== Plasmodium falciparum CRAL/TRIO domain-containing protein, putative (PF3D7_0626400) ==

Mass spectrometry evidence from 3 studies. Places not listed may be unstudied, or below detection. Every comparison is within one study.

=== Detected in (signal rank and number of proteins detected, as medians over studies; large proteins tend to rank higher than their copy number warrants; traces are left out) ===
gametocytes | rank 1500 of 4300 (1 study)
cultured cells | rank 2000 of 3800 (2 studies, 1800 to 2200)

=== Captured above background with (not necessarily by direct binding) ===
PhIL1-BirA-GFP with biotin vs wild-type 3D7 with biotin, in streptavidin pull-downs from Plasmodium falciparum PfPhIL1-BirA-GFP blood-stage parasites vs streptavidin pull-downs from Plasmodium falciparum 3D7 blood-stage parasites: 2.7-fold (n=2)